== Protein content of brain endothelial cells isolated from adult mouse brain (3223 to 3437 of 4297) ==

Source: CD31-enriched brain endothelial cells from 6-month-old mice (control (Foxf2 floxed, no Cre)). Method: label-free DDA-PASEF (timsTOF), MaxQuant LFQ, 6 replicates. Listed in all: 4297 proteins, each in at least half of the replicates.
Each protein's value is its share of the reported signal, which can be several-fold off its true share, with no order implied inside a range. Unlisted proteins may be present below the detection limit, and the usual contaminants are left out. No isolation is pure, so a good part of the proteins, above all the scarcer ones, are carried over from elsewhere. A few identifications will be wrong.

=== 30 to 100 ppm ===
Abcf2 (ATP-binding cassette sub-family F member 2); Abra (Actin-binding Rho-activating protein); Acap2 (Arf-GAP with coiled-coil, ANK repeat and PH domain-containing protein 2); Acy1 (Aminoacylase-1); Afg1l (AFG1-like ATPase); Agap3 (Arf-GAP with GTPase, ANK repeat and PH domain-containing protein 3); Alg10b (Dol-P-Glc:Glc(2)Man(9)GlcNAc(2)-PP-Dol alpha-1,2-glucosyltransferase); Ap3s1 (AP-3 complex subunit sigma-1); Arfgap1 (ADP-ribosylation factor GTPase-activating protein 1); Arfgap2 (ADP-ribosylation factor GTPase-activating protein 2); Arfip2 (Arfaptin-2); Arl15 (ADP-ribosylation factor-like protein 15); Arsg (Arylsulfatase G); Arvcf (Splicing regulator ARVCF); Ate1 (Arginyl-tRNA--protein transferase 1); Atg4b (Cysteine protease ATG4B); Atl1 (Atlastin-1).
Bckdk (Branched-chain alpha-ketoacid dehydrogenase kinase); Bco2 (Carotenoid-cleaving dioxygenase, mitochondrial); Bmpr2 (Bone morphogenetic protein receptor type-2); Bnip2 (BCL2/adenovirus E1B 19 kDa protein-interacting protein 2); Bzw1 (eIF5-mimic protein 2); C1qb (Complement C1q subcomponent subunit B); Cadm4 (Cell adhesion molecule 4); Calb2 (Calretinin); Calml4 (Calmodulin-like protein 4); Camlg (Guided entry of tail-anchored proteins factor CAMLG); Ccdc51 (Mitochondrial potassium channel); Ccdc93 (Coiled-coil domain-containing protein 93); Cd2bp2 (CD2 antigen cytoplasmic tail-binding protein 2); Cd99l2 (CD99 antigen-like protein 2); Cdh3 (Cadherin-3); Cdk5rap3 (CDK5 regulatory subunit-associated protein 3); Cds1 (Phosphatidate cytidylyltransferase 1).
Celf2 (CUGBP Elav-like family member 2); Cggbp1 (CGG triplet repeat-binding protein 1); Cnot3 (CCR4-NOT transcription complex subunit 3); Cnst (Consortin); Col4a1 (Collagen alpha-1(IV) chain); Commd3 (COMM domain-containing protein 3); Cplx2 (Complexin-2); Creg1 (Protein CREG1); Crot (Peroxisomal carnitine O-octanoyltransferase); Cryab (Alpha-crystallin B chain); Crym (Ketimine reductase mu-crystallin); Ctnnbl1 (Beta-catenin-like protein 1); Ctsf (Cathepsin F); Cul1 (Cullin-1); Cyp2j9 (unspecific monooxygenase); Dcakd (Dephospho-CoA kinase domain-containing protein); Dcun1d1 (DCN1-like protein 1).
Dhfr (Dihydrofolate reductase); Dlgap4 (Disks large-associated protein 4); Dnaja4 (DnaJ homolog subfamily A member 4); Dsp (Desmoplakin); Dtd2 (D-aminoacyl-tRNA deacylase 2); Ecpas (Proteasome adapter and scaffold protein ECM29); Eif4g3 (Eukaryotic translation initiation factor 4 gamma 3); Enoph1 (Enolase-phosphatase E1); Entpd5 (Ectonucleoside triphosphate diphosphohydrolase 5); Erbin (Erbin); Erlec1 (Endoplasmic reticulum lectin 1); Ermn (Ermin); Exoc3 (Exocyst complex component 3); F13a1 (Coagulation factor XIII A chain); Fars2 (Phenylalanine--tRNA ligase, mitochondrial); Fbxo7 (F-box only protein 7); Fdx2 (Ferredoxin-2, mitochondrial).
Fhip2a (FHF complex subunit HOOK interacting protein 2A); Flii (Protein flightless-1 homolog); Fmr1 (Fragile X messenger ribonucleoprotein 1); Frg1 (Protein FRG1); Fry (Protein furry homolog); Fryl (FRY like transcription coactivator); Fscn1 (Fascin); Fxr2 (RNA-binding protein FXR2); Gapvd1 (GTPase-activating protein and VPS9 domain-containing protein 1); Gclc (Glutamate--cysteine ligase catalytic subunit); Gda (Guanine deaminase); Get1 (Guided entry of tail-anchored proteins factor 1); Ghdc (GH3 domain-containing protein); Git1 (ARF GTPase-activating protein GIT1); Gmpr2 (GMP reductase 2); Gorasp1 (Golgi reassembly-stacking protein 1); Gpaa1 (GPI-anchor transamidase component GPAA1).
Gtf2b (Transcription initiation factor IIB); Guk1 (Guanylate kinase); Hexim1 (Protein HEXIM1); Hrc (Histidine rich calcium binding protein); Hs2st1 (Heparan sulfate 2-O-sulfotransferase 1); Htt (Huntingtin); Idi1 (Isopentenyl-diphosphate Delta-isomerase 1); Iigp1 (Interferon-inducible GTPase 1); Iqgap2 (Ras GTPase-activating-like protein IQGAP2); Itsn1 (Intersectin-1); Kcnj10 (ATP-sensitive inward rectifier potassium channel 10); Kctd12b (Potassium channel tetramerisation domain containing 12b); Kdelr1 (ER lumen protein-retaining receptor 1); Kif2a (Kinesin-like protein KIF2A); Kif3b (Kinesin-like protein KIF3B); Lmbrd2 (G-protein coupled receptor-associated protein LMBRD2); Map1lc3a (Microtubule-associated protein 1 light chain 3 alpha).
Map6 (Microtubule-associated protein 6); Mars1 (Methionine--tRNA ligase, cytoplasmic); Mblac2 (Acyl-coenzyme A thioesterase MBLAC2); Mboat2 (Membrane-bound glycerophospholipid O-acyltransferase 2); Mrpl37 (Large ribosomal subunit protein mL37); Mrpl38 (Large ribosomal subunit protein mL38); Mrpl58 (Large ribosomal subunit protein mL62); Mrps15 (Small ribosomal subunit protein uS15m); Msh2 (DNA mismatch repair protein Msh2); Msi1 (RNA-binding protein Musashi homolog 1); Mtmr2 (Phosphatidylinositol-3,5-bisphosphate 3-phosphatase MTMR2); Mtmr9 (Myotubularin-related protein 9); Nat10 (RNA cytidine acetyltransferase); Ncbp2as2 (Ncbp2 antisense 2 (head to head)); Ncoa5 (Nuclear receptor coactivator 5); Necap1 (Adaptin ear-binding coat-associated protein 1); Nek7 (Serine/threonine-protein kinase Nek7).
Nfia (Nuclear factor 1 A-type); Nhlrc3 (NHL repeat-containing protein 3); Nhsl2 (NHS-like protein 2); Nop10 (H/ACA ribonucleoprotein complex subunit 3); Nova2 (RNA-binding protein Nova-2); Nudt12 (NAD-capped RNA hydrolase NUDT12); Nudt13 (NAD(P)H pyrophosphatase NUDT13, mitochondrial); Nxn (Nucleoredoxin); Odr4 (Protein odr-4 homolog); Ogfod3 (2-oxoglutarate and iron-dependent oxygenase domain-containing protein 3); Os9 (Protein OS-9); Osbpl9 (Oxysterol-binding protein-related protein 9); Oscp1 (Protein OSCP1); Oxnad1 (Oxidoreductase NAD-binding domain-containing protein 1); P33monox (Putative monooxygenase p33MONOX); Pald1 (Paladin); Pfdn1 (Prefoldin subunit 1).
Pgm2l1 (Glucose 1,6-bisphosphate synthase); Pgm3 (Phosphoacetylglucosamine mutase); Pigg (Phosphatidylinositol glycan anchor biosynthesis, class G); Pigt (GPI-anchor transamidase component PIGT); Pin4 (Peptidyl-prolyl cis-trans isomerase NIMA-interacting 4); Pip4p2 (Type 2 phosphatidylinositol 4,5-bisphosphate 4-phosphatase); Plaat3 (Phospholipase A and acyltransferase 3); Plod1 (Procollagen-lysine,2-oxoglutarate 5-dioxygenase 1); Plod3 (Multifunctional procollagen lysine hydroxylase and glycosyltransferase LH3); Pnkp (Bifunctional polynucleotide phosphatase/kinase); Pnpo (Pyridoxine-5'-phosphate oxidase); Polk (DNA polymerase kappa); Ppih (Peptidyl-prolyl cis-trans isomerase H); Ppm1h (Protein phosphatase 1H); Ppp4c (Serine/threonine-protein phosphatase 4 catalytic subunit); Prkag1 (5'-AMP-activated protein kinase subunit gamma-1); Prmt5 (Protein arginine N-methyltransferase 5).
Prxl2b (Prostamide/prostaglandin F synthase); Ptgr1 (Prostaglandin reductase 1); Ptpn1 (Tyrosine-protein phosphatase non-receptor type 1); Q8C3W1 (Uncharacterized protein C1orf198 homolog); Rab39b (Ras-related protein Rab-39B); Rab3gap2 (Rab3 GTPase-activating protein non-catalytic subunit); Ramp2 (Receptor activity-modifying protein 2); Rap2c (Ras-related protein Rap-2c); Raver1 (Ribonucleoprotein PTB-binding 1); Reep3 (Receptor expression-enhancing protein 3); Rgs10 (Regulator of G-protein signaling 10); Rogdi (Protein rogdi homolog); Rpl22l1 (Ribosomal protein eL22-like 1); Rrm1 (Ribonucleoside-diphosphate reductase large subunit); RtcA (RNA 3'-terminal phosphate cyclase); Rwdd1 (RWD domain-containing protein 1); Serpine2 (Glia-derived nexin).
Sfr1 (Swi5-dependent recombination DNA repair protein 1 homolog); Sfxn2 (Sideroflexin-2); Sh3gl2 (Endophilin-A1); Sin3a (Paired amphipathic helix protein Sin3a); Slc19a1 (Reduced folate transporter); Slc35a1 (CMP-sialic acid transporter); Slc9a6 (Sodium/hydrogen exchanger 6); Smarca2 (SWI/SNF-related matrix-associated actin-dependent regulator of chromatin subfamily A member 2); Smarcb1 (SWI/SNF-related matrix-associated actin-dependent regulator of chromatin subfamily B member 1); Smarce1 (SWI/SNF-related matrix-associated actin-dependent regulator of chromatin subfamily E member 1); Smchd1 (Structural maintenance of chromosomes flexible hinge domain-containing protein 1); Snx4 (Sorting nexin-4); Sorl1 (Sortilin-related receptor); Spryd4 (SPRY domain-containing protein 4); Stat1 (Signal transducer and activator of transcription 1); Sumf2 (Inactive C-alpha-formylglycine-generating enzyme 2); Sv2b (Synaptic vesicle glycoprotein 2B).
Tars2 (Threonine--tRNA ligase, mitochondrial); Tbc1d1 (TBC1 domain family member 1); Tbc1d10b (TBC1 domain family member 10B); Thyn1 (Thymocyte nuclear protein 1); Tmem175 (Endosomal/lysosomal proton channel TMEM175); Tmem38b (Trimeric intracellular cation channel type B); Tmem9b/Tmem9 (Transmembrane protein 9B); Top3b (DNA topoisomerase 3-beta-1); Tor1aip2 (Torsin-1A-interacting protein 2); Tprkb (EKC/KEOPS complex subunit Tprkb); Trp53i11 (Tumor protein p53-inducible protein 11); Tubg1/Tubg2 (Tubulin gamma-1 chain); Tusc3 (Dolichyl-diphosphooligosaccharide--protein glycosyltransferase subunit TUSC3); Uaca (Uveal autoantigen with coiled-coil domains and ankyrin repeats); Ubl4a (Ubiquitin-like protein 4A); Unc45a (Protein unc-45 homolog A); Usp19 (Ubiquitin carboxyl-terminal hydrolase 19).
Vps50 (Syndetin); Vps51 (Vacuolar protein sorting-associated protein 51 homolog); Vrk1 (Serine/threonine-protein kinase VRK1); Wasl (Actin nucleation-promoting factor WASL); Wdr37 (WD repeat-containing protein 37); Wdr48 (WD repeat-containing protein 48); Yipf3 (Protein YIPF3); Zc3h4 (Zinc finger CCCH domain-containing protein 4); Zdhhc17 (Palmitoyltransferase ZDHHC17); Zfp37 (Zinc finger protein 37); Znf638 (Zinc finger protein 638).